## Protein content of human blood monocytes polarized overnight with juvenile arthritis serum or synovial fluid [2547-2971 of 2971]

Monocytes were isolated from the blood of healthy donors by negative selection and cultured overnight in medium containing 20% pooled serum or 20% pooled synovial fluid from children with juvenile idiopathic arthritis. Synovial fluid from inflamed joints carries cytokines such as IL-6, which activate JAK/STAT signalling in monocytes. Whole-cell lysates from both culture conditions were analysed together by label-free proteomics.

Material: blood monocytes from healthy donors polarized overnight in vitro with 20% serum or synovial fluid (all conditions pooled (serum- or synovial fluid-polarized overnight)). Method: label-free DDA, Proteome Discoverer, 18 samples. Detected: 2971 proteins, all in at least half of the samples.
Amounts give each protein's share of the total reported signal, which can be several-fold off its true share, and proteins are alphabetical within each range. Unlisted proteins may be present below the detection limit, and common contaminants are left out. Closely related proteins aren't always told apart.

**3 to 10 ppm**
AASDHPPT (L-aminoadipate-semialdehyde dehydrogenase-phosphopantetheinyl transferase) [Q9NRN7]; ABCD3 (ATP-binding cassette sub-family D member 3) [P28288]; ABCF2 (ATP-binding cassette sub-family F member 2) [Q9UG63]; ABHD16A (Phosphatidylserine lipase ABHD16A) [O95870]; ACADS (Short-chain specific acyl-CoA dehydrogenase, mitochondrial) [P16219]; ACADSB (Short/branched chain specific acyl-CoA dehydrogenase, mitochondrial) [P45954]; ACSL5 (Long-chain-fatty-acid--CoA ligase 5) [Q9ULC5]; ACSS2 (Acetyl-coenzyme A synthetase, cytoplasmic) [Q9NR19]; ACTR1B (Beta-centractin) [P42025]; ADIPOQ (Adiponectin) [Q15848]; ADO (2-aminoethanethiol dioxygenase) [Q96SZ5]; AHR (Aryl hydrocarbon receptor) [P35869]; AKAP8 (A-kinase anchor protein 8) [O43823]; ALDH1B1 (Aldehyde dehydrogenase X, mitochondrial) [P30837]; ANKHD1 (Ankyrin repeat and KH domain-containing protein 1) [Q8IWZ3]; AOAH (Acyloxyacyl hydrolase) [P28039]; ARHGAP27 (Rho GTPase-activating protein 27) [Q6ZUM4].
ARIH1 (E3 ubiquitin-protein ligase ARIH1) [Q9Y4X5]; ARSA (Arylsulfatase A) [P15289]; ARSB (Arylsulfatase B) [P15848]; ASMTL (Probable bifunctional dTTP/UTP pyrophosphatase/methyltransferase protein) [O95671]; ASPSCR1 (Tether containing UBX domain for GLUT4) [Q9BZE9]; BAZ1B (Tyrosine-protein kinase BAZ1B) [Q9UIG0]; BORCS7 (BLOC-1-related complex subunit 7) [Q96B45]; BSDC1 (BSD domain-containing protein 1) [Q9NW68]; C1QB (Complement C1q subcomponent subunit B) [P02746]; C2 (Complement C2) [P06681]; C9orf78 (Splicing factor C9orf78) [Q9NZ63]; CAMK2G (Calcium/calmodulin-dependent protein kinase type II subunit gamma) [Q13555]; CARS2 (Probable cysteine--tRNA ligase, mitochondrial) [Q9HA77]; CBFB (Core-binding factor subunit beta) [Q13951]; CCDC50 (Coiled-coil domain-containing protein 50) [Q8IVM0]; CCDC9 (Coiled-coil domain-containing protein 9) [Q9Y3X0]; CCNY (Cyclin-Y) [Q8ND76].
CCR2 (C-C chemokine receptor type 2) [P41597]; CD109 (CD109 antigen) [Q6YHK3]; CD55 (Complement decay-accelerating factor) [P08174]; CDC42SE2 (CDC42 small effector protein 2) [Q9NRR3]; CDK9 (Cyclin-dependent kinase 9) [P50750]; CERT1 (Ceramide transfer protein) [Q9Y5P4]; CETN2 (Centrin-2) [P41208]; CFI (Complement factor I) [P05156]; CFP (Properdin) [P27918]; CHCHD4 (Mitochondrial intermembrane space import and assembly protein 40) [Q8N4Q1]; CHUK (Inhibitor of nuclear factor kappa-B kinase subunit alpha) [O15111]; CLEC3B (Tetranectin) [P05452]; CMPK2 (UMP-CMP kinase 2, mitochondrial) [Q5EBM0]; CNST (Consortin) [Q6PJW8]; COL3A1 (Collagen alpha-1(III) chain) [P02461]; CPM (Carboxypeptidase M) [P14384]; CRYL1 (Lambda-crystallin homolog) [Q9Y2S2].
CSTF2T (Cleavage stimulation factor subunit 2 tau variant) [Q9H0L4]; CSTF3 (Cleavage stimulation factor subunit 3) [Q12996]; CTBP2 (C-terminal-binding protein 2) [P56545]; CUL1 (Cullin-1) [Q13616]; CUL2 (Cullin-2) [Q13617]; CUL4A (Cullin-4A) [Q13619]; CUL5 (Cullin-5) [Q93034]; CWF19L1 (CWF19-like protein 1) [Q69YN2]; CYB5A (Cytochrome b5) [P00167]; CYP1B1 (Cytochrome P450 1B1) [Q16678]; DAGLB (Diacylglycerol lipase-beta) [Q8NCG7]; DAP (Death-associated protein 1) [P51397]; DCAF7 (DDB1- and CUL4-associated factor 7) [P61962]; DENND4B (DENN domain-containing protein 4B) [O75064]; DNAJC10 (DnaJ homolog subfamily C member 10) [Q8IXB1]; DNTTIP2 (Deoxynucleotidyltransferase terminal-interacting protein 2) [Q5QJE6]; DOCK4 (Dedicator of cytokinesis protein 4) [Q8N1I0].
DRG2 (Developmentally-regulated GTP-binding protein 2) [P55039]; EIF4A2 (Eukaryotic initiation factor 4A-II) [Q14240]; ELF1 (ETS-related transcription factor Elf-1) [P32519]; EMILIN2 (EMILIN-2) [Q9BXX0]; EML3 (Echinoderm microtubule-associated protein-like 3) [Q32P44]; EPB41 (Protein 4.1) [P11171]; EPN1 (Epsin-1) [Q9Y6I3]; ERGIC3 (Endoplasmic reticulum-Golgi intermediate compartment protein 3) [Q9Y282]; EXOC4 (Exocyst complex component 4) [Q96A65]; F12 (Coagulation factor XII) [P00748]; FAF2 (FAS-associated factor 2) [Q96CS3]; FCGRT (IgG receptor FcRn large subunit p51) [P55899]; FGFR1OP2 (FGFR1 oncogene partner 2) [Q9NVK5]; FGL2 (Fibroleukin) [Q14314]; FHL3 (Four and a half LIM domains protein 3) [Q13643]; FLI1 (Friend leukemia integration 1 transcription factor) [Q01543]; FOSL2 (Fos-related antigen 2) [P15408].
FOXK1 (Forkhead box protein K1) [P85037]; GABPA (GA-binding protein alpha chain) [Q06546]; GALE (UDP-glucose 4-epimerase) [Q14376]; GALNT1 (Polypeptide N-acetylgalactosaminyltransferase 1) [Q10472]; GALNT2 (Polypeptide N-acetylgalactosaminyltransferase 2) [Q10471]; GAS7 (Growth arrest-specific protein 7) [O60861]; GFM1 (Elongation factor G, mitochondrial) [Q96RP9]; GIGYF2 (GRB10-interacting GYF protein 2) [Q6Y7W6]; GIT1 (ARF GTPase-activating protein GIT1) [Q9Y2X7]; GMDS (GDP-mannose 4,6 dehydratase) [O60547]; GMPR (GMP reductase 1) [P36959]; GNAZ (Guanine nucleotide-binding protein G(z) subunit alpha) [P19086]; GOLGA2 (Golgin subfamily A member 2) [Q08379]; GPLD1 (Phosphatidylinositol-glycan-specific phospholipase D) [P80108]; GTF2B (Transcription initiation factor IIB) [Q00403]; GTF2F1 (General transcription factor IIF subunit 1) [P35269]; GTF2I (General transcription factor II-I) [P78347].
GTPBP1 (GTP-binding protein 1) [O00178]; GUK1 (Guanylate kinase) [Q16774]; H1-4 (Histone H1.4) [P10412]; H6PD (GDH/6PGL endoplasmic bifunctional protein) [O95479]; HCCS (Holocytochrome c-type synthase) [P53701]; HDDC2 (5'-deoxynucleotidase HDDC2) [Q7Z4H3]; HEATR3 (HEAT repeat-containing protein 3) [Q7Z4Q2]; HECTD3 (E3 ubiquitin-protein ligase HECTD3) [Q5T447]; HIBADH (3-hydroxyisobutyrate dehydrogenase, mitochondrial) [P31937]; HNRNPLL (Heterogeneous nuclear ribonucleoprotein L-like) [Q8WVV9]; HTATIP2 (Protein HTATIP2) [Q9BUP3]; HTT (Huntingtin) [P42858]; ICAM2 (Intercellular adhesion molecule 2) [P13598]; IFIT1 (Antiviral innate immune response effector IFIT1) [P09914]; IFT27 (Intraflagellar transport protein 27 homolog) [Q9BW83]; IL1RN (Interleukin-1 receptor antagonist protein) [P18510]; INPP1 (Inositol polyphosphate 1-phosphatase) [P49441].
IRAK3 (Interleukin-1 receptor-associated kinase 3) [Q9Y616]; IRAK4 (Interleukin-1 receptor-associated kinase 4) [Q9NWZ3]; ISOC2 (Isochorismatase domain-containing protein 2) [Q96AB3]; ITGA2 (Integrin alpha-2) [P17301]; ITPR2 (Inositol 1,4,5-trisphosphate-gated calcium channel ITPR2) [Q14571]; JUNB (Transcription factor JunB) [P17275]; KCMF1 (E3 ubiquitin-protein ligase KCMF1) [Q9P0J7]; KRAS (GTPase KRas) [P01116]; LACC1 (Purine nucleoside phosphorylase LACC1) [Q8IV20]; LACTB2 (Endoribonuclease LACTB2) [Q53H82]; LGALS7 (Galectin-7) [P47929]; LHFPL2 (LHFPL tetraspan subfamily member 2 protein) [Q6ZUX7]; LIMD1 (LIM domain-containing protein 1) [Q9UGP4]; LPCAT1 (Lysophosphatidylcholine acyltransferase 1) [Q8NF37]; LRRC57 (Leucine-rich repeat-containing protein 57) [Q8N9N7]; LSM12 (Protein LSM12) [Q3MHD2]; MAFF (Transcription factor MafF) [Q9ULX9].
MAP2K4 (Dual specificity mitogen-activated protein kinase kinase 4) [P45985]; MARK2 (Serine/threonine-protein kinase MARK2) [Q7KZI7]; MCCC1 (Methylcrotonoyl-CoA carboxylase subunit alpha, mitochondrial) [Q96RQ3]; MCM5 (DNA replication licensing factor MCM5) [P33992]; MCM7 (DNA replication licensing factor MCM7) [P33993]; MFAP1 (Microfibrillar-associated protein 1) [P55081]; MGMT (Methylated-DNA--protein-cysteine methyltransferase) [P16455]; MIA2 (Melanoma inhibitory activity protein 2) [Q96PC5]; MINDY1 (Ubiquitin carboxyl-terminal hydrolase MINDY-1) [Q8N5J2]; MMS19 (MMS19 nucleotide excision repair protein homolog) [Q96T76]; MRC1 (Macrophage mannose receptor 1) [P22897]; MSH2 (DNA mismatch repair protein Msh2) [P43246]; MTMR14 (Phosphatidylinositol-3,5-bisphosphate 3-phosphatase MTMR14) [Q8NCE2]; MYD88 (Myeloid differentiation primary response protein MyD88) [Q99836]; MYH1 (Myosin-1) [P12882]; NADSYN1 (Glutamine-dependent NAD(+) synthetase) [Q6IA69]; NAE1 (NEDD8-activating enzyme E1 regulatory subunit) [Q13564].
NAXE (NAD(P)H-hydrate epimerase) [Q8NCW5]; NCBP3 (Nuclear cap-binding protein subunit 3) [Q53F19]; NCOA5 (Nuclear receptor coactivator 5) [Q9HCD5]; NDUFB3 (NADH dehydrogenase [ubiquinone] 1 beta subcomplex subunit 3) [O43676]; NEK7 (Serine/threonine-protein kinase Nek7) [Q8TDX7]; NELFA (Negative elongation factor A) [Q9H3P2]; NELFCD (Negative elongation factor C/D) [Q8IXH7]; NID1 (Nidogen-1) [P14543]; NINJ1 (Ninjurin-1) [Q92982]; NLN (Neurolysin, mitochondrial) [Q9BYT8]; NMNAT1 (Nicotinamide/nicotinic acid mononucleotide adenylyltransferase 1) [Q9HAN9]; NPLOC4 (Nuclear protein localization protein 4 homolog) [Q8TAT6]; NR3C1 (Glucocorticoid receptor) [P04150]; NT5C (5'(3')-deoxyribonucleotidase, cytosolic type) [Q8TCD5]; NUP205 (Nuclear pore complex protein Nup205) [Q92621]; NUP58 (Nucleoporin p58/p45) [Q9BVL2]; NUP85 (Nuclear pore complex protein Nup85) [Q9BW27].
NUP88 (Nuclear pore complex protein Nup88) [Q99567]; OSBPL9 (Oxysterol-binding protein-related protein 9) [Q96SU4]; OTUD6B (Deubiquitinase OTUD6B) [Q8N6M0]; OTULIN (Ubiquitin thioesterase otulin) [Q96BN8]; OVCA2 (Esterase OVCA2) [Q8WZ82]; P0DOX2 (Immunoglobulin alpha-2 heavy chain); P4HA1 (Prolyl 4-hydroxylase subunit alpha-1) [P13674]; PACS1 (Phosphofurin acidic cluster sorting protein 1) [Q6VY07]; PAG1 (Phosphoprotein associated with glycosphingolipid-enriched microdomains 1) [Q9NWQ8]; PANK4 (4'-phosphopantetheine phosphatase) [Q9NVE7]; PCYOX1 (Prenylcysteine oxidase 1) [Q9UHG3]; PDE12 (2',5'-phosphodiesterase 12) [Q6L8Q7]; PEX14 (Peroxisomal membrane protein PEX14) [O75381]; PI16 (Peptidase inhibitor 16) [Q6UXB8]; PKP1 (Plakophilin-1) [Q13835]; PLOD3 (Multifunctional procollagen lysine hydroxylase and glycosyltransferase LH3) [O60568]; PLXNC1 (Plexin-C1) [O60486].
PNKP (Bifunctional polynucleotide phosphatase/kinase) [Q96T60]; PNPLA6 (Patatin-like phospholipase domain-containing protein 6) [Q8IY17]; POLR2C (DNA-directed RNA polymerase II subunit RPB3) [P19387]; POLR2H (DNA-directed RNA polymerases I, II, and III subunit RPABC3) [P52434]; POLR2I (DNA-directed RNA polymerase II subunit RPB9) [P36954]; POSTN (Periostin) [Q15063]; PPP1R21 (Protein phosphatase 1 regulatory subunit 21) [Q6ZMI0]; PPP4R3A (Serine/threonine-protein phosphatase 4 regulatory subunit 3A) [Q6IN85]; PRMT1 (Protein arginine N-methyltransferase 1) [Q99873]; PRPS2 (Ribose-phosphate pyrophosphokinase 2) [P11908]; PSMB5 (Proteasome subunit beta type-5) [P28074]; RAB9A (Ras-related protein Rab-9A) [P51151]; RABGAP1 (Rab GTPase-activating protein 1) [Q9Y3P9]; RABGGTB (Geranylgeranyl transferase type-2 subunit beta) [P53611]; RASA1 (Ras GTPase-activating protein 1) [P20936]; RASSF5 (Ras association domain-containing protein 5) [Q8WWW0]; RBBP5 (Retinoblastoma-binding protein 5) [Q15291].
RBM27 (RNA-binding protein 27) [Q9P2N5]; RBM47 (RNA-binding protein 47) [A0AV96]; RCN2 (Reticulocalbin-2) [Q14257]; RCOR1 (REST corepressor 1) [Q9UKL0]; RER1 (Protein RER1) [O15258]; RETN (Resistin) [Q9HD89]; RIGI (Antiviral innate immune response receptor RIG-I) [O95786]; RIN2 (Ras and Rab interactor 2) [Q8WYP3]; RIPK1 (Receptor-interacting serine/threonine-protein kinase 1) [Q13546]; RNASEH2B (Ribonuclease H2 subunit B) [Q5TBB1]; RNASEH2C (Ribonuclease H2 subunit C) [Q8TDP1]; RPIA (Ribose-5-phosphate isomerase) [P49247]; RTF2 (Replication termination factor 2) [Q9BY42]; SARS2 (Serine--tRNA ligase, mitochondrial) [Q9NP81]; SCYL1 (N-terminal kinase-like protein) [Q96KG9]; SDC2 (Syndecan-2) [P34741]; SEH1L (Nucleoporin SEH1) [Q96EE3].
SERPINE1 (Plasminogen activator inhibitor 1) [P05121]; SH3BGRL2 (SH3 domain-binding glutamic acid-rich-like protein 2) [Q9UJC5]; SHOC2 (Leucine-rich repeat protein SHOC-2) [Q9UQ13]; SIN3A (Paired amphipathic helix protein Sin3a) [Q96ST3]; SLC15A3 (Solute carrier family 15 member 3) [Q8IY34]; SLC27A3 (Long-chain fatty acid transport protein 3) [Q5K4L6]; SLC44A1 (Choline transporter-like protein 1) [Q8WWI5]; SLC4A1AP (Kanadaptin) [Q9BWU0]; SLC7A11 (Cystine/glutamate transporter) [Q9UPY5]; SLFN5 (Schlafen family member 5) [Q08AF3]; SMARCA4 (SWI/SNF-related matrix-associated actin-dependent regulator of chromatin subfamily A member 4) [P51532]; SMARCC1 (SWI/SNF complex subunit SMARCC1) [Q92922]; SMC4 (Structural maintenance of chromosomes protein 4) [Q9NTJ3]; SMIM1 (Small integral membrane protein 1) [B2RUZ4]; SNRNP40 (U5 small nuclear ribonucleoprotein 40 kDa protein) [Q96DI7]; SNRPE (Small nuclear ribonucleoprotein E) [P62304]; SORL1 (Sortilin-related receptor) [Q92673].
SORT1 (Sortilin) [Q99523]; SP1 (Transcription factor Sp1) [P08047]; SP3 (Transcription factor Sp3) [Q02447]; SPNS1 (Protein spinster homolog 1) [Q9H2V7]; SPTLC2 (Serine palmitoyltransferase 2) [O15270]; SSNA1 (Microtubule nucleation factor SSNA1) [O43805]; STAT2 (Signal transducer and activator of transcription 2) [P52630]; STK3 (Serine/threonine-protein kinase 3) [Q13188]; STX3 (Syntaxin-3) [Q13277]; SULT1B1 (Sulfotransferase 1B1) [O43704]; SUPT6H (Transcription elongation factor SPT6) [Q7KZ85]; SYAP1 (Synapse-associated protein 1) [Q96A49]; SYNGR1 (Synaptogyrin-1) [O43759]; TBL2 (Transducin beta-like protein 2) [Q9Y4P3]; TERF2IP (Telomeric repeat-binding factor 2-interacting protein 1) [Q9NYB0]; TFRC (Transferrin receptor protein 1) [P02786]; THOC2 (THO complex subunit 2) [Q8NI27].
TIMM9 (Mitochondrial import inner membrane translocase subunit Tim9) [Q9Y5J7]; TNIP3 (TNFAIP3-interacting protein 3) [Q96KP6]; TNPO2 (Transportin-2) [O14787]; TP53RK (EKC/KEOPS complex subunit TP53RK) [Q96S44]; TRAFD1 (TRAF-type zinc finger domain-containing protein 1) [O14545]; TREML1 (Trem-like transcript 1 protein) [Q86YW5]; TRIM22 (E3 ubiquitin-protein ligase TRIM22) [Q8IYM9]; TTYH3 (Protein tweety homolog 3) [Q9C0H2]; TUBG1 (Tubulin gamma-1 chain) [P23258]; UBA5 (Ubiquitin-like modifier-activating enzyme 5) [Q9GZZ9]; UBE2A (Ubiquitin-conjugating enzyme E2 A) [P49459]; UBE4A (Ubiquitin conjugation factor E4 A) [Q14139]; UBTF (Nucleolar transcription factor 1) [P17480]; UGDH (UDP-glucose 6-dehydrogenase) [O60701]; VCAM1 (Vascular cell adhesion protein 1) [P19320]; VPS18 (Vacuolar protein sorting-associated protein 18 homolog) [Q9P253]; VPS26C (Vacuolar protein sorting-associated protein 26C) [O14972].
VPS37A (Vacuolar protein sorting-associated protein 37A) [Q8NEZ2]; VPS37C (Vacuolar protein sorting-associated protein 37C) [A5D8V6]; VPS39 (Vam6/Vps39-like protein) [Q96JC1]; VPS45 (Vacuolar protein sorting-associated protein 45) [Q9NRW7]; VPS50 (Syndetin) [Q96JG6]; WASHC2A (WASH complex subunit 2A) [Q641Q2]; WDR81 (WD repeat-containing protein 81) [Q562E7]; WDR91 (WD repeat-containing protein 91) [A4D1P6]; YLPM1 (YLP motif-containing protein 1) [P49750]; ZC3H18 (Zinc finger CCCH domain-containing protein 18) [Q86VM9]; ZEB2 (Zinc finger E-box-binding homeobox 2) [O60315]; ZNF622 (Cytoplasmic 60S subunit biogenesis factor ZNF622) [Q969S3].

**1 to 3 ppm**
ABCD1 (ATP-binding cassette sub-family D member 1) [P33897]; ACSF3 (Malonate--CoA ligase ACSF3, mitochondrial) [Q4G176]; ACTR10 (Actin-related protein 10) [Q9NZ32]; ADAM17 (Disintegrin and metalloproteinase domain-containing protein 17) [P78536]; ALOX12 (Polyunsaturated fatty acid lipoxygenase ALOX12) [P18054]; ARHGAP26 (Rho GTPase-activating protein 26) [Q9UNA1]; BAZ1A (Bromodomain adjacent to zinc finger domain protein 1A) [Q9NRL2]; BIN1 (Myc box-dependent-interacting protein 1) [O00499]; BNIP2 (BCL2/adenovirus E1B 19 kDa protein-interacting protein 2) [Q12982].
C1RL (Complement C1r subcomponent-like protein) [Q9NZP8]; CASP7 (Caspase-7) [P55210]; CD5L (CD5 antigen-like) [O43866]; CDC73 (Parafibromin) [Q6P1J9]; CDKN1B (Cyclin-dependent kinase inhibitor 1B) [P46527]; CETP (Cholesteryl ester transfer protein) [P11597]; CFDP1 (Craniofacial development protein 1) [Q9UEE9]; CFHR2 (Complement factor H-related protein 2) [P36980]; CISD1 (CDGSH iron-sulfur domain-containing protein 1) [Q9NZ45].
CNOT10 (CCR4-NOT transcription complex subunit 10) [Q9H9A5]; COL1A1 (Collagen alpha-1(I) chain) [P02452]; COMMD4 (COMM domain-containing protein 4) [Q9H0A8]; CPB2 (Carboxypeptidase B2) [Q96IY4]; CSNK1A1 (Casein kinase I isoform alpha) [P48729]; DDX3Y (ATP-dependent RNA helicase DDX3Y) [O15523]; DENND10 (DENN domain-containing protein 10) [Q8TCE6]; DGKA (Diacylglycerol kinase alpha) [P23743]; DGLUCY (D-glutamate cyclase, mitochondrial) [Q7Z3D6].
DHX29 (ATP-dependent RNA helicase DHX29) [Q7Z478]; DHX36 (ATP-dependent DNA/RNA helicase DHX36) [Q9H2U1]; DHX38 (Pre-mRNA-splicing factor ATP-dependent RNA helicase PRP16) [Q92620]; DNAJB12 (DnaJ homolog subfamily B member 12) [Q9NXW2]; DNAJB2 (DnaJ homolog subfamily B member 2) [P25686]; DNTTIP1 (Deoxynucleotidyltransferase terminal-interacting protein 1) [Q9H147]; DPF2 (Zinc finger protein ubi-d4) [Q92785]; EFL1 (Elongation factor-like GTPase 1) [Q7Z2Z2]; EIF1AD (Probable RNA-binding protein EIF1AD) [Q8N9N8].
ETV6 (Transcription factor ETV6) [P41212]; EXOC1 (Exocyst complex component 1) [Q9NV70]; EXOC8 (Exocyst complex component 8) [Q8IYI6]; F9 (Coagulation factor IX) [P00740]; FAM91A1 (Protein FAM91A1) [Q658Y4]; FTSJ3 (pre-rRNA 2'-O-ribose RNA methyltransferase FTSJ3) [Q8IY81]; FXR1 (RNA-binding protein FXR1) [P51114]; GATAD2B (Transcriptional repressor p66-beta) [Q8WXI9]; GID8 (Glucose-induced degradation protein 8 homolog) [Q9NWU2].
GIMAP6 (GTPase IMAP family member 6) [Q6P9H5]; GPX3 (Glutathione peroxidase 3) [P22352]; GRAP2 (GRB2-related adapter protein 2) [O75791]; GRWD1 (Glutamate-rich WD repeat-containing protein 1) [Q9BQ67]; HECTD1 (E3 ubiquitin-protein ligase HECTD1) [Q9ULT8]; HLA-E (HLA class I histocompatibility antigen, alpha chain E) [P13747]; HMGCS1 (Hydroxymethylglutaryl-CoA synthase, cytoplasmic) [Q01581]; HTRA1 (Serine protease HTRA1) [Q92743]; IFIT2 (Interferon-induced protein with tetratricopeptide repeats 2) [P09913].
INPPL1 (Phosphatidylinositol 3,4,5-trisphosphate 5-phosphatase 2) [O15357]; IRF2BPL (Probable E3 ubiquitin-protein ligase IRF2BPL) [Q9H1B7]; ISCA2 (Iron-sulfur cluster assembly 2 homolog, mitochondrial) [Q86U28]; ITGAV (Integrin alpha-V) [P06756]; IVNS1ABP (Influenza virus NS1A-binding protein) [Q9Y6Y0]; IWS1 (Protein IWS1 homolog) [Q96ST2]; KDM3B (Lysine-specific demethylase 3B) [Q7LBC6]; KIF13B (Kinesin-like protein KIF13B) [Q9NQT8]; LANCL2 (LanC-like protein 2) [Q9NS86].
LRRK2 (Leucine-rich repeat serine/threonine-protein kinase 2) [Q5S007]; LYAR (Cell growth-regulating nucleolar protein) [Q9NX58]; MARK3 (MAP/microtubule affinity-regulating kinase 3) [P27448]; MCCC2 (Methylcrotonoyl-CoA carboxylase beta chain, mitochondrial) [Q9HCC0]; MCM2 (DNA replication licensing factor MCM2) [P49736]; MORC3 (MORC family CW-type zinc finger protein 3) [Q14149]; MRPL40 (Large ribosomal subunit protein mL40) [Q9NQ50]; MVD (Diphosphomevalonate decarboxylase) [P53602]; MYO5A (Unconventional myosin-Va) [Q9Y4I1].
NELFE (Negative elongation factor E) [P18615]; NPC1 (NPC intracellular cholesterol transporter 1) [O15118]; NPL (N-acetylneuraminate lyase) [Q9BXD5]; NUDT2 (Bis(5'-nucleosyl)-tetraphosphatase [asymmetrical]) [P50583]; NUP160 (Nuclear pore complex protein Nup160) [Q12769]; OAS1 (2'-5'-oligoadenylate synthase 1) [P00973]; PARP9 (Protein mono-ADP-ribosyltransferase PARP9) [Q8IXQ6]; PIGK (GPI-anchor transamidase) [Q92643]; PILRA (Paired immunoglobulin-like type 2 receptor alpha) [Q9UKJ1].
PIP4K2B (Phosphatidylinositol 5-phosphate 4-kinase type-2 beta) [P78356]; PLOD1 (Procollagen-lysine,2-oxoglutarate 5-dioxygenase 1) [Q02809]; PLXDC2 (Plexin domain-containing protein 2) [Q6UX71]; POLR2J (DNA-directed RNA polymerase II subunit RPB11-a) [P52435]; PPP1R10 (Serine/threonine-protein phosphatase 1 regulatory subunit 10) [Q96QC0]; PPP6R2 (Serine/threonine-protein phosphatase 6 regulatory subunit 2) [O75170]; PRKAG1 (5'-AMP-activated protein kinase subunit gamma-1) [P54619]; PRKRA (Interferon-inducible double-stranded RNA-dependent protein kinase activator A) [O75569]; PRPF38B (Pre-mRNA-splicing factor 38B) [Q5VTL8].
PURB (Transcriptional regulator protein Pur-beta) [Q96QR8]; PYURF (Protein preY, mitochondrial) [Q96I23]; Q6ZSR9 (Uncharacterized protein FLJ45252); QNG1 (Queuosine 5'-phosphate N-glycosylase/hydrolase) [Q5T6V5]; RBKS (Ribokinase) [Q9H477]; RPAP3 (RNA polymerase II-associated protein 3) [Q9H6T3]; SAMD9 (Sterile alpha motif domain-containing protein 9) [Q5K651]; SCAF11 (Protein SCAF11) [Q99590]; SEL1L (Protein sel-1 homolog 1) [Q9UBV2].
SERPINA10 (Protein Z-dependent protease inhibitor) [Q9UK55]; SHBG (Sex hormone-binding globulin) [P04278]; SHC1 (SHC-transforming protein 1) [P29353]; SIGLEC5 (Sialic acid-binding Ig-like lectin 5) [O15389]; SKIC3 (Superkiller complex protein 3) [Q6PGP7]; SLC1A3 (Excitatory amino acid transporter 1) [P43003]; SLC25A13 (Electrogenic aspartate/glutamate antiporter SLC25A13, mitochondrial) [Q9UJS0]; SLC39A11 (Zinc transporter ZIP11) [Q8N1S5]; SP110 (Sp110 nuclear body protein) [Q9HB58].
STK38 (Serine/threonine-protein kinase 38) [Q15208]; STRN4 (Striatin-4) [Q9NRL3]; TATDN1 (Deoxyribonuclease TATDN1) [Q6P1N9]; TBL1XR1 (F-box-like/WD repeat-containing protein TBL1XR1) [Q9BZK7]; TDRP (Testis development-related protein) [Q86YL5]; TFCP2 (Alpha-globin transcription factor CP2) [Q12800]; THBD (Thrombomodulin) [P07204]; TRMT10C (tRNA methyltransferase 10 homolog C) [Q7L0Y3]; TRPV2 (Transient receptor potential cation channel subfamily V member 2) [Q9Y5S1].
TUBGCP2 (Gamma-tubulin complex component 2) [Q9BSJ2]; TUT7 (Terminal uridylyltransferase 7) [Q5VYS8]; UBAP1 (Ubiquitin-associated protein 1) [Q9NZ09]; UBE2J1 (Ubiquitin-conjugating enzyme E2 J1) [Q9Y385]; USP24 (Ubiquitin carboxyl-terminal hydrolase 24) [Q9UPU5]; VAV3 (Guanine nucleotide exchange factor VAV3) [Q9UKW4]; VKORC1L1 (Vitamin K epoxide reductase complex subunit 1-like protein 1) [Q8N0U8]; VPS35L (VPS35 endosomal protein-sorting factor-like) [Q7Z3J2]; ZZEF1 (Zinc finger ZZ-type and EF-hand domain-containing protein 1) [O43149].

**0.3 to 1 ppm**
ARMH3 (Armadillo-like helical domain-containing protein 3) [Q5T2E6]; DIDO1 (Death-inducer obliterator 1) [Q9BTC0]; DNAJC17 (DnaJ homolog subfamily C member 17) [Q9NVM6]; HEXIM1 (Protein HEXIM1) [O94992]; HSPA6 (Heat shock 70 kDa protein 6) [P17066]; LRCH3 (DISP complex protein LRCH3) [Q96II8]; MCM4 (DNA replication licensing factor MCM4) [P33991]; MRRF (Ribosome-recycling factor, mitochondrial) [Q96E11]; RHOB (Rho-related GTP-binding protein RhoB) [P62745]; SERPINF1 (Pigment epithelium-derived factor) [P36955]; SLC33A1 (Acetyl-coenzyme A transporter 1) [O00400]; STX10 (Syntaxin-10) [O60499]; TBC1D9B (TBC1 domain family member 9B) [Q66K14]; ZC3H13 (Zinc finger CCCH domain-containing protein 13) [Q5T200]; ZNF326 (DBIRD complex subunit ZNF326) [Q5BKZ1].